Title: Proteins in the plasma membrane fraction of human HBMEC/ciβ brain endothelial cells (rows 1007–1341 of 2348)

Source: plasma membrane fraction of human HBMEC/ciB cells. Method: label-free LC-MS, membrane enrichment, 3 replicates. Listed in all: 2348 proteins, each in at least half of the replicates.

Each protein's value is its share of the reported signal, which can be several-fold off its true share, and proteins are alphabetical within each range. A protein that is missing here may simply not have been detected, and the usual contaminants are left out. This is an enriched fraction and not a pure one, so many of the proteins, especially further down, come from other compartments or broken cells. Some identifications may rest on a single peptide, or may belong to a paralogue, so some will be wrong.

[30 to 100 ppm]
A0A096LPI6 Uncharacterized protein
ABCC4 ATP-binding cassette sub-family C member 4	annotated in: basolateral cell membrane and apical cell membrane
ABHD12 Lysophosphatidylserine lipase ABHD12	annotated in: endoplasmic reticulum
ABI1 Abl interactor 1	annotated in: cytoplasm and nucleus
ACAD8 Isobutyryl-CoA dehydrogenase, mitochondrial	annotated in: mitochondrion
ACOT1 Acyl-coenzyme A thioesterase 1	annotated in: cytoplasm and cytosol
ACSF2 Medium-chain acyl-CoA ligase ACSF2, mitochondrial	annotated in: mitochondrion
ADAM17 Disintegrin and metalloproteinase domain-containing protein 17	annotated in: cell membrane
ADGRE5 Adhesion G protein-coupled receptor E5	annotated in: cell membrane and secreted
ADGRL4 Adhesion G protein-coupled receptor L4	annotated in: cell membrane
ADH5 Alcohol dehydrogenase class-3	annotated in: cytoplasm
AGTRAP Type-1 angiotensin II receptor-associated protein	annotated in: endoplasmic reticulum and Golgi
AHCY Adenosylhomocysteinase	annotated in: cytoplasm and melanosome
AIMP2 Aminoacyl tRNA synthase complex-interacting multifunctional protein 2	annotated in: cytoplasm and cytosol
ALDH6A1 Methylmalonate-semialdehyde/malonate-semialdehyde dehydrogenase [acylating], mitochondrial	annotated in: mitochondrion
ALDH7A1 Alpha-aminoadipic semialdehyde dehydrogenase	annotated in: cytoplasm and cytosol
ALG5 Dolichyl-phosphate beta-glucosyltransferase	annotated in: endoplasmic reticulum
ANP32B Acidic leucine-rich nuclear phosphoprotein 32 family member B	annotated in: nucleus and cytoplasm
ANP32E Acidic leucine-rich nuclear phosphoprotein 32 family member E	annotated in: cytoplasm and nucleus
AP3D1 AP-3 complex subunit delta-1	annotated in: cytoplasm and Golgi
APOL2 Apolipoprotein L2	annotated in: cytoplasm
APOOL MICOS complex subunit MIC27	annotated in: mitochondrion
ARCN1 Coatomer subunit delta	annotated in: cytoplasm and Golgi
ARHGDIB Rho GDP-dissociation inhibitor 2	annotated in: cytoplasm and cytosol
ARPC1B Actin-related protein 2/3 complex subunit 1B	annotated in: cytoplasm and cytoskeleton
ARPC5L Actin-related protein 2/3 complex subunit 5-like protein	annotated in: cytoplasm and cytoskeleton
ASAH1 Acid ceramidase	annotated in: lysosome and secreted
ATAD1 Outer mitochondrial transmembrane helix translocase	annotated in: mitochondrion and peroxisome
ATP11C Phospholipid-transporting ATPase IG	annotated in: cell membrane and endoplasmic reticulum
ATP2C1 Calcium-transporting ATPase type 2C member 1	annotated in: Golgi
ATP5IF1 ATPase inhibitor, mitochondrial	annotated in: mitochondrion
ATP8B1 Phospholipid-transporting ATPase IC	annotated in: cell membrane and apical cell membrane
ATPAF2 ATP synthase mitochondrial F1 complex assembly factor 2	annotated in: mitochondrion
BANF1 Barrier-to-autointegration factor	annotated in: nucleus and chromosome
BCAP29 B-cell receptor-associated protein 29	annotated in: endoplasmic reticulum
BCL2L12 Bcl-2-like protein 12
BCL2L13 Bcl-2-like protein 13	annotated in: mitochondrion and nucleus
BLMH Bleomycin hydrolase	annotated in: cytoplasm and cytoplasmic granule
BST1 ADP-ribosyl cyclase/cyclic ADP-ribose hydrolase 2	annotated in: cell membrane
CAPRIN1 Caprin-1	annotated in: cytoplasm and cytoplasmic ribonucleoprotein granule
CD274 Programmed cell death 1 ligand 1	annotated in: cell membrane and early endosome membrane
CD46 Membrane cofactor protein	annotated in: cytoplasmic vesicle and secretory vesicle
CD93 Complement component C1q receptor	annotated in: cell membrane
CERS2 Ceramide synthase 2	annotated in: endoplasmic reticulum
CFL2 Cofilin-2	annotated in: nucleus and cytoplasm
CHCHD2 Coiled-coil-helix-coiled-coil-helix domain-containing protein 2	annotated in: nucleus and mitochondrion
CIRBP Cold-inducible RNA-binding protein	annotated in: nucleus and nucleoplasm
CISD2 CDGSH iron-sulfur domain-containing protein 2	annotated in: endoplasmic reticulum and mitochondrion
CLCN7 H(+)/Cl(-) exchange transporter 7	annotated in: lysosome
CLGN Calmegin	annotated in: endoplasmic reticulum
CLIC2 Chloride intracellular channel protein 2	annotated in: cytoplasm and membrane
CLPP ATP-dependent Clp protease proteolytic subunit, mitochondrial	annotated in: mitochondrion
CLPTM1 Putative lipid scramblase CLPTM1	annotated in: membrane
CLPTM1L Lipid scramblase CLPTM1L	annotated in: endoplasmic reticulum
CLPX ATP-dependent clpX-like chaperone, mitochondrial	annotated in: mitochondrion
CMC1 COX assembly mitochondrial protein homolog	annotated in: mitochondrion
CMTM6 CKLF-like MARVEL transmembrane domain-containing protein 6	annotated in: cell membrane and early endosome membrane
CNN2 Calponin-2
COPE Coatomer subunit epsilon	annotated in: cytoplasm and Golgi
CPNE1 Copine-1	annotated in: nucleus and cytoplasm
CPNE8 Copine-8
CSNK2A1 Casein kinase II subunit alpha	annotated in: nucleus
CTSC Dipeptidyl peptidase 1	annotated in: lysosome
CYP51A1 Lanosterol 14-alpha demethylase	annotated in: endoplasmic reticulum and microsome membrane
DAB2 Disabled homolog 2	annotated in: cytoplasm and cytoplasmic vesicle
DARS2 Aspartate--tRNA ligase, mitochondrial	annotated in: mitochondrion
DCTN2 Dynactin subunit 2	annotated in: cytoplasm and cytoskeleton
DDRGK1 DDRGK domain-containing protein 1	annotated in: endoplasmic reticulum
DDX5 Probable ATP-dependent RNA helicase DDX5	annotated in: nucleus and nucleolus
DHRS1 Dehydrogenase/reductase SDR family member 1	annotated in: endoplasmic reticulum
DHRS4 Dehydrogenase/reductase SDR family member 4	annotated in: peroxisome and nucleus
DHRS7 Dehydrogenase/reductase SDR family member 7	annotated in: endoplasmic reticulum
DLG1 Disks large homolog 1	annotated in: cell membrane and basolateral cell membrane
DNAJA1 DnaJ homolog subfamily A member 1	annotated in: membrane and cytoplasm
DNAJC10 DnaJ homolog subfamily C member 10	annotated in: endoplasmic reticulum
DNASE2 Deoxyribonuclease-2-alpha	annotated in: lysosome
DNM2 Dynamin-2	annotated in: cytoplasm and cytoskeleton
DPP4 Dipeptidyl peptidase 4	annotated in: secreted and cell membrane
DYNLRB1 Dynein light chain roadblock-type 1	annotated in: cytoplasm and cytoskeleton
EBP 3-beta-hydroxysteroid-Delta(8),Delta(7)-isomerase	annotated in: endoplasmic reticulum and nucleus
ECH1 Delta(3,5)-Delta(2,4)-dienoyl-CoA isomerase, mitochondrial	annotated in: mitochondrion and peroxisome
EDIL3 EGF-like repeat and discoidin I-like domain-containing protein 3	annotated in: secreted
EEF1E1 Eukaryotic translation elongation factor 1 epsilon-1	annotated in: cytoplasm and cytosol
EFEMP1 EGF-containing fibulin-like extracellular matrix protein 1	annotated in: secreted and extracellular space
EFR3A Protein EFR3 homolog A	annotated in: cell membrane and cytoplasm
EGFR Epidermal growth factor receptor	annotated in: cell membrane and endoplasmic reticulum
EIF1AX Eukaryotic translation initiation factor 1A, X-chromosomal	annotated in: cytoplasm
EIF2S1 Eukaryotic translation initiation factor 2 subunit 1	annotated in: cytoplasm and stress granule
EIF3C Eukaryotic translation initiation factor 3 subunit C	annotated in: cytoplasm
EIF3L Eukaryotic translation initiation factor 3 subunit L	annotated in: cytoplasm
ELOB Elongin-B	annotated in: nucleus
ELOC Elongin-C	annotated in: nucleus
EMC2 ER membrane protein complex subunit 2	annotated in: endoplasmic reticulum
EMC7 Endoplasmic reticulum membrane protein complex subunit 7	annotated in: endoplasmic reticulum
EMC8 ER membrane protein complex subunit 8	annotated in: endoplasmic reticulum
EPB41 Protein 4.1	annotated in: cytoplasm and cytoskeleton
EPHB2 Ephrin type-B receptor 2	annotated in: cell membrane and cell projection
ERGIC1 Endoplasmic reticulum-Golgi intermediate compartment protein 1	annotated in: endoplasmic reticulum and Golgi
ERLIN2 Erlin-2	annotated in: endoplasmic reticulum
ETHE1 Persulfide dioxygenase ETHE1, mitochondrial	annotated in: cytoplasm and nucleus
EXOC2 Exocyst complex component 2	annotated in: midbody and midbody ring
FAHD1 Oxaloacetate tautomerase FAHD1, mitochondrial	annotated in: mitochondrion and cytoplasm
FARSB Phenylalanine--tRNA ligase beta subunit	annotated in: cytoplasm
FCGRT IgG receptor FcRn large subunit p51	annotated in: cell membrane and endosome membrane
FECH Ferrochelatase, mitochondrial	annotated in: mitochondrion
FERMT2 Fermitin family homolog 2	annotated in: cytoplasm and cell cortex
FHL2 Four and a half LIM domains protein 2	annotated in: cytoplasm and nucleus
FKBP2 Peptidyl-prolyl cis-trans isomerase FKBP2	annotated in: endoplasmic reticulum
FKBP8 Peptidyl-prolyl cis-trans isomerase FKBP8	annotated in: mitochondrion
FKBP9 Peptidyl-prolyl cis-trans isomerase FKBP9	annotated in: endoplasmic reticulum
FNDC3B Fibronectin type III domain-containing protein 3B	annotated in: membrane
FUBP1 Far upstream element-binding protein 1	annotated in: nucleus
FUNDC2 FUN14 domain-containing protein 2	annotated in: mitochondrion and nucleus
FXR1 RNA-binding protein FXR1	annotated in: cytoplasm and cytoplasmic ribonucleoprotein granule
G3BP1 Ras GTPase-activating protein-binding protein 1	annotated in: cytoplasm and cytosol
GALNT7 N-acetylgalactosaminyltransferase 7	annotated in: Golgi
GCN1 Stalled ribosome sensor GCN1	annotated in: cytoplasm
GFPT1 Glutamine--fructose-6-phosphate aminotransferase [isomerizing] 1
GIMAP1 GTPase IMAP family member 1	annotated in: endoplasmic reticulum and Golgi
GIPC1 PDZ domain-containing protein GIPC1	annotated in: cytoplasm and membrane
GLIPR2 Golgi-associated plant pathogenesis-related protein 1	annotated in: Golgi
GLRX3 Glutaredoxin-3	annotated in: cytoplasm and cytosol
GNG10 Guanine nucleotide-binding protein G(I)/G(S)/G(O) subunit gamma-10	annotated in: cell membrane
GNPDA1 Glucosamine-6-phosphate deaminase 1	annotated in: cytoplasm
GOLGA7 Golgin subfamily A member 7	annotated in: Golgi
GOLT1B Vesicle transport protein GOT1B	annotated in: Golgi
GPAA1 GPI-anchor transamidase component GPAA1	annotated in: endoplasmic reticulum
GPNMB Transmembrane glycoprotein NMB	annotated in: cell membrane and melanosome membrane
GPX1 Glutathione peroxidase 1	annotated in: cytoplasm and mitochondrion
GPX4 Phospholipid hydroperoxide glutathione peroxidase GPX4	annotated in: mitochondrion and cytoplasm
GRSF1 G-rich sequence factor 1	annotated in: mitochondrion and cytoplasm
GSR Glutathione reductase, mitochondrial	annotated in: mitochondrion and cytoplasm
GYG1 Glycogenin-1	annotated in: cytoplasm and nucleus
HAGH Hydroxyacylglutathione hydrolase, mitochondrial	annotated in: mitochondrion and cytoplasm
HINT2 Adenosine 5'-monophosphoramidase HINT2	annotated in: mitochondrion
HMGB2 High mobility group protein B2	annotated in: nucleus and chromosome
HMGCL Hydroxymethylglutaryl-CoA lyase, mitochondrial	annotated in: mitochondrion and peroxisome
HNRNPC Heterogeneous nuclear ribonucleoproteins C1/C2	annotated in: nucleus
HNRNPL Heterogeneous nuclear ribonucleoprotein L	annotated in: nucleus and nucleoplasm
HNRNPU Heterogeneous nuclear ribonucleoprotein U	annotated in: nucleus and chromosome
HSD17B11 Estradiol 17-beta-dehydrogenase 11	annotated in: endoplasmic reticulum and lipid droplet
HSDL1 Inactive hydroxysteroid dehydrogenase-like protein 1	annotated in: mitochondrion
HTRA2 Serine protease HTRA2, mitochondrial	annotated in: mitochondrion and endoplasmic reticulum
IGF2BP3 Insulin-like growth factor 2 mRNA-binding protein 3	annotated in: nucleus and cytoplasm
IGFBP7 Insulin-like growth factor-binding protein 7	annotated in: secreted
IPO7 Importin-7	annotated in: cytoplasm and nucleus
ITM2B Integral membrane protein 2B	annotated in: Golgi and cell membrane
KARS1 Lysine--tRNA ligase	annotated in: cytoplasm and cytosol
KDSR 3-ketodihydrosphingosine reductase	annotated in: endoplasmic reticulum
KHDRBS1 KH domain-containing, RNA-binding, signal transduction-associated protein 1	annotated in: nucleus and cytoplasm
KRT7 Keratin, type II cytoskeletal 7	annotated in: cytoplasm
LAMA4 Laminin subunit alpha-4	annotated in: secreted and extracellular space
LAMTOR4 Ragulator complex protein LAMTOR4	annotated in: lysosome
LGALS8 Galectin-8	annotated in: cytoplasmic vesicle and cytoplasm
LIN7C Protein lin-7 homolog C	annotated in: cell membrane and basolateral cell membrane
LRRC57 Leucine-rich repeat-containing protein 57	annotated in: membrane
LSS Lanosterol synthase	annotated in: endoplasmic reticulum
LXN Latexin	annotated in: cytoplasm
MAIP1 m-AAA protease-interacting protein 1, mitochondrial	annotated in: mitochondrion
MARCHF5 E3 ubiquitin-protein ligase MARCHF5	annotated in: mitochondrion and endoplasmic reticulum
MCCC1 Methylcrotonoyl-CoA carboxylase subunit alpha, mitochondrial	annotated in: mitochondrion
MCFD2 Multiple coagulation factor deficiency protein 2	annotated in: endoplasmic reticulum and Golgi
MCM3 DNA replication licensing factor MCM3	annotated in: nucleus and chromosome
MCU Calcium uniporter protein, mitochondrial	annotated in: mitochondrion
MEAK7 MTOR-associated protein MEAK7	annotated in: membrane and cytoplasm
MESD LRP chaperone MESD	annotated in: endoplasmic reticulum
MFGE8 Lactadherin	annotated in: membrane and secreted
MFSD1 Lysosomal dipeptide transporter MFSD1	annotated in: lysosome
MGST2 Microsomal glutathione S-transferase 2	annotated in: endoplasmic reticulum and microsome membrane
MINOS1-NBL1 MICOS complex subunit MIC10
MPDU1 Mannose-P-dolichol utilization defect 1 protein	annotated in: membrane
MPP1 55 kDa erythrocyte membrane protein	annotated in: cell membrane and cell projection
MPZL1 Myelin protein zero-like protein 1	annotated in: membrane
MRPL23 Large ribosomal subunit protein uL23m	annotated in: mitochondrion
MRPL37 Large ribosomal subunit protein mL37	annotated in: mitochondrion
MRPL41 Large ribosomal subunit protein mL41	annotated in: mitochondrion
MRPL44 Large ribosomal subunit protein mL44	annotated in: mitochondrion
MRPL46 Large ribosomal subunit protein mL46	annotated in: mitochondrion
MRPL49 Large ribosomal subunit protein mL49	annotated in: mitochondrion
MRPS22 Small ribosomal subunit protein mS22	annotated in: mitochondrion
MRPS23 Small ribosomal subunit protein mS23	annotated in: mitochondrion
MRPS28 Small ribosomal subunit protein bS1m	annotated in: mitochondrion
MRPS31 Small ribosomal subunit protein mS31	annotated in: mitochondrion
MRPS34 Small ribosomal subunit protein mS34	annotated in: mitochondrion
MTCH1 Mitochondrial carrier homolog 1	annotated in: mitochondrion
MTHFD1 C-1-tetrahydrofolate synthase, cytoplasmic	annotated in: cytoplasm
MTHFD1L Monofunctional C1-tetrahydrofolate synthase, mitochondrial	annotated in: mitochondrion
MTHFD2 Bifunctional methylenetetrahydrofolate dehydrogenase/cyclohydrolase, mitochondrial	annotated in: mitochondrion
MTX2 Metaxin-2	annotated in: mitochondrion
MXRA7 Matrix-remodeling-associated protein 7	annotated in: membrane
NAMPT Nicotinamide phosphoribosyltransferase	annotated in: nucleus and cytoplasm
NARS1 Asparagine--tRNA ligase, cytoplasmic	annotated in: cytoplasm
NDUFA10 NADH dehydrogenase [ubiquinone] 1 alpha subcomplex subunit 10, mitochondrial	annotated in: mitochondrion
NDUFA2 NADH dehydrogenase [ubiquinone] 1 alpha subcomplex subunit 2	annotated in: mitochondrion
NDUFB11 NADH dehydrogenase [ubiquinone] 1 beta subcomplex subunit 11, mitochondrial	annotated in: mitochondrion
NDUFB4 NADH dehydrogenase [ubiquinone] 1 beta subcomplex subunit 4	annotated in: mitochondrion
NDUFS4 NADH dehydrogenase [ubiquinone] iron-sulfur protein 4, mitochondrial	annotated in: mitochondrion
NDUFS8 NADH dehydrogenase [ubiquinone] iron-sulfur protein 8, mitochondrial	annotated in: mitochondrion
NES Nestin
NHERF1 Na(+)/H(+) exchange regulatory cofactor NHE-RF1	annotated in: cytoplasm and apical cell membrane
NIBAN2 Protein Niban 2	annotated in: cytoplasm and cytosol
NMT1 Glycylpeptide N-tetradecanoyltransferase 1	annotated in: cytoplasm and cytosol
NSFL1C NSFL1 cofactor p47	annotated in: nucleus and Golgi
NUMB Protein numb homolog	annotated in: cell membrane and endosome membrane
OAS1 2'-5'-oligoadenylate synthase 1	annotated in: cytoplasm and mitochondrion
OAS3 2'-5'-oligoadenylate synthase 3	annotated in: cytoplasm and nucleus
OSBPL8 Oxysterol-binding protein-related protein 8	annotated in: endoplasmic reticulum and nucleus
OSTF1 Osteoclast-stimulating factor 1	annotated in: cytoplasm
P2RX4 P2X purinoceptor 4	annotated in: cell membrane and lysosome
P4HA1 Prolyl 4-hydroxylase subunit alpha-1	annotated in: endoplasmic reticulum
P4HA2 Prolyl 4-hydroxylase subunit alpha-2	annotated in: endoplasmic reticulum
PAFAH1B2 Platelet-activating factor acetylhydrolase IB subunit alpha2	annotated in: cytoplasm
PARP1 Poly [ADP-ribose] polymerase 1	annotated in: chromosome and nucleus
PDCD10 Programmed cell death protein 10	annotated in: cytoplasm and Golgi
PDLIM4 PDZ and LIM domain protein 4	annotated in: cytoplasm and cytoskeleton
PEA15 Astrocytic phosphoprotein PEA-15	annotated in: cytoplasm
PEF1 Peflin	annotated in: cytoplasm and endoplasmic reticulum
PEX11B Peroxisomal membrane protein 11B	annotated in: peroxisome
PFN2 Profilin-2	annotated in: cytoplasm and cytoskeleton
PI4KA Phosphatidylinositol 4-kinase alpha	annotated in: cytoplasm and cell membrane
PKP2 Plakophilin-2	annotated in: nucleus and cell junction
PLBD2 Putative phospholipase B-like 2	annotated in: lysosome
PLSCR3 Phospholipid scramblase 3	annotated in: mitochondrion and nucleus
PPA1 Inorganic pyrophosphatase	annotated in: cytoplasm
PPP1CB Serine/threonine-protein phosphatase PP1-beta catalytic subunit	annotated in: cytoplasm and nucleus
PPP1CC Serine/threonine-protein phosphatase PP1-gamma catalytic subunit	annotated in: cytoplasm and nucleus
PPP1R18 Phostensin	annotated in: cytoplasm and cytoskeleton
PPP2R2A Serine/threonine-protein phosphatase 2A 55 kDa regulatory subunit B alpha isoform
PRAF2 PRA1 family protein 2	annotated in: endosome membrane
PRKAR2A cAMP-dependent protein kinase type II-alpha regulatory subunit	annotated in: cytoplasm and cell membrane
PRPS1 Ribose-phosphate pyrophosphokinase 1
PSMB1 Proteasome subunit beta type-1	annotated in: cytoplasm and nucleus
PSMB3 Proteasome subunit beta type-3	annotated in: cytoplasm and nucleus
PSMC3 26S proteasome regulatory subunit 6A	annotated in: cytoplasm and nucleus
PSMD1 26S proteasome non-ATPase regulatory subunit 1
PSMD4 26S proteasome non-ATPase regulatory subunit 4
PTPRA Receptor-type tyrosine-protein phosphatase alpha	annotated in: cell membrane and cell junction
PYCR2 Pyrroline-5-carboxylate reductase 2	annotated in: cytoplasm and mitochondrion
RAB12 Ras-related protein Rab-12	annotated in: recycling endosome membrane and lysosome
RAB5B Ras-related protein Rab-5B	annotated in: cell membrane and early endosome membrane
RAB9A Ras-related protein Rab-9A	annotated in: cell membrane and endoplasmic reticulum
RECQL ATP-dependent DNA helicase Q1	annotated in: nucleus
RELL1 RELT-like protein 1	annotated in: cell membrane
RMDN1 Regulator of microtubule dynamics protein 1	annotated in: cytoplasm and cytoskeleton
RMDN3 Regulator of microtubule dynamics protein 3	annotated in: mitochondrion and cytoplasm
RPL23A Large ribosomal subunit protein uL23	annotated in: cytoplasm and nucleus
RPL36A-HNRNPH2 RPL36A-HNRNPH2 readthrough
RPL39 Large ribosomal subunit protein eL39	annotated in: cytoplasm
RPS15A Small ribosomal subunit protein uS8	annotated in: cytoplasm and nucleus
RRAGC Ras-related GTP-binding protein C	annotated in: cytoplasm and nucleus
RTCB RNA-splicing ligase RtcB homolog	annotated in: nucleus and cytoplasm
RTRAF RNA transcription, translation and transport factor protein	annotated in: nucleus and cytoplasm
SCAMP1 Secretory carrier-associated membrane protein 1	annotated in: Golgi and recycling endosome membrane
SCAMP2 Secretory carrier-associated membrane protein 2	annotated in: Golgi and recycling endosome membrane
SCARB1 Scavenger receptor class B member 1	annotated in: cell membrane and membrane
SCCPDH Saccharopine dehydrogenase-like oxidoreductase
SDHB Succinate dehydrogenase [ubiquinone] iron-sulfur subunit, mitochondrial	annotated in: mitochondrion
SDHC Succinate dehydrogenase cytochrome b560 subunit, mitochondrial	annotated in: mitochondrion
SEC24C Protein transport protein Sec24C	annotated in: cytoplasmic vesicle and copii-coated vesicle membrane
SEC62 Translocation protein SEC62	annotated in: endoplasmic reticulum
SELENOF Selenoprotein F	annotated in: endoplasmic reticulum
SERBP1 SERPINE1 mRNA-binding protein 1	annotated in: cytoplasm and nucleus
SFPQ Splicing factor, proline- and glutamine-rich	annotated in: nucleus and cytoplasm
SLC12A4 Solute carrier family 12 member 4	annotated in: cell membrane
SLC12A9 Solute carrier family 12 member 9	annotated in: cell membrane and lysosome
SLC15A4 Solute carrier family 15 member 4	annotated in: lysosome and endosome membrane
SLC17A5 Sialin	annotated in: basolateral cell membrane and cytoplasmic vesicle
SLC25A22 Mitochondrial glutamate carrier 1	annotated in: mitochondrion
SLC25A4 ADP/ATP translocase 1	annotated in: mitochondrion and membrane
SLC30A1 Proton-coupled zinc antiporter SLC30A1	annotated in: cell membrane and basolateral cell membrane
SLC35F6 Solute carrier family 35 member F6	annotated in: mitochondrion and lysosome
SLC39A14 Metal cation symporter ZIP14	annotated in: cell membrane and apical cell membrane
SLC44A1 Choline transporter-like protein 1	annotated in: cell membrane and mitochondrion
SLC44A2 Choline transporter-like protein 2	annotated in: cell membrane and mitochondrion
SNAP29 Synaptosomal-associated protein 29	annotated in: cytoplasm and Golgi
SNRPD2 Small nuclear ribonucleoprotein Sm D2	annotated in: cytoplasm and cytosol
SNX2 Sorting nexin-2	annotated in: early endosome membrane and cell projection
SNX3 Sorting nexin-3	annotated in: early endosome and cytoplasmic vesicle
SOAT1 Sterol O-acyltransferase 1	annotated in: endoplasmic reticulum
SPCS2 Signal peptidase complex subunit 2	annotated in: endoplasmic reticulum
SPPL2A Signal peptide peptidase-like 2A	annotated in: late endosome membrane and lysosome
SPTLC2 Serine palmitoyltransferase 2	annotated in: endoplasmic reticulum
SRC Proto-oncogene tyrosine-protein kinase Src	annotated in: cell membrane and mitochondrion
SRI Sorcin	annotated in: cytoplasm and sarcoplasmic reticulum membrane
SRP14 Signal recognition particle 14 kDa protein	annotated in: cytoplasm
SRPRA Signal recognition particle receptor subunit alpha	annotated in: endoplasmic reticulum
SRSF3 Serine/arginine-rich splicing factor 3	annotated in: nucleus and cytoplasm
SSB Lupus La protein	annotated in: nucleus
STARD3NL STARD3 N-terminal-like protein	annotated in: late endosome membrane
STK24 Serine/threonine-protein kinase 24	annotated in: cytoplasm and nucleus
STX16-NPEPL1 STX16-NPEPL1 readthrough (NMD candidate)
STX3 Syntaxin-3	annotated in: apical cell membrane and nucleus
STX8 Syntaxin-8	annotated in: membrane
SUMO2 Small ubiquitin-related modifier 2	annotated in: nucleus and pml body
SWAP70 Switch-associated protein 70	annotated in: cytoplasm and cell membrane
SYNJ2BP-COX16 SYNJ2BP-COX16 readthrough
SYTL4 Synaptotagmin-like protein 4	annotated in: membrane and cell membrane
TALDO1 Transaldolase	annotated in: nucleus and cytoplasm
TAP2 Antigen peptide transporter 2	annotated in: endoplasmic reticulum
TARS1 Threonine--tRNA ligase 1, cytoplasmic	annotated in: cytoplasm
THEM6 Protein THEM6	annotated in: secreted
TIMM8A Mitochondrial import inner membrane translocase subunit Tim8 A	annotated in: mitochondrion
TJP1 Tight junction protein 1	annotated in: cell membrane and cell junction
TM4SF1 Transmembrane 4 L6 family member 1	annotated in: membrane
TMED5 Transmembrane emp24 domain-containing protein 5	annotated in: endoplasmic reticulum and Golgi
TMEM11 Transmembrane protein 11, mitochondrial	annotated in: mitochondrion
TMEM214 Transmembrane protein 214	annotated in: endoplasmic reticulum
TMEM70 Transmembrane protein 70, mitochondrial	annotated in: mitochondrion
TMEM87A Transmembrane protein 87A	annotated in: cell membrane and Golgi
TMEM87B Transmembrane protein 87B	annotated in: Golgi
TNPO1 Transportin-1	annotated in: cytoplasm and nucleus
TOLLIP Toll-interacting protein	annotated in: cytoplasm and endosome
TOMM6 Mitochondrial import receptor subunit TOM6 homolog	annotated in: mitochondrion
TOR1A Torsin-1A	annotated in: endoplasmic reticulum and nucleus
TOR1AIP2 Torsin-1A-interacting protein 2	annotated in: endoplasmic reticulum and nucleus
TPM1 Tropomyosin alpha-1 chain	annotated in: cytoplasm and cytoskeleton
TRIP13 Pachytene checkpoint protein 2 homolog
TSG101 Tumor susceptibility gene 101 protein	annotated in: cytoplasm and early endosome membrane
TSPAN14 Tetraspanin-14	annotated in: cell membrane
TUBA1C Tubulin alpha-1C chain	annotated in: cytoplasm and cytoskeleton
TUBB2A Tubulin beta-2A chain	annotated in: cytoplasm and cytoskeleton
TXN2 Thioredoxin, mitochondrial	annotated in: mitochondrion
UBE2I SUMO-conjugating enzyme UBC9	annotated in: nucleus and cytoplasm
UBTD1 Ubiquitin domain-containing protein 1
UBXN4 UBX domain-containing protein 4	annotated in: endoplasmic reticulum and nucleus
UFL1 E3 UFM1-protein ligase 1	annotated in: endoplasmic reticulum and cytoplasm
VKORC1L1 Vitamin K epoxide reductase complex subunit 1-like protein 1	annotated in: endoplasmic reticulum
VPS26A Vacuolar protein sorting-associated protein 26A	annotated in: cytoplasm and endosome membrane
VWF von Willebrand factor	annotated in: secreted and extracellular space
WFS1 Wolframin	annotated in: endoplasmic reticulum and cytoplasmic vesicle
XPO1 Exportin-1	annotated in: cytoplasm and nucleus
YARS2 Tyrosine--tRNA ligase, mitochondrial	annotated in: mitochondrion
YIF1B Protein YIF1B	annotated in: endoplasmic reticulum and Golgi
ZMPSTE24 CAAX prenyl protease 1 homolog	annotated in: endoplasmic reticulum and nucleus
ZW10 Centromere/kinetochore protein zw10 homolog	annotated in: cytoplasm and endoplasmic reticulum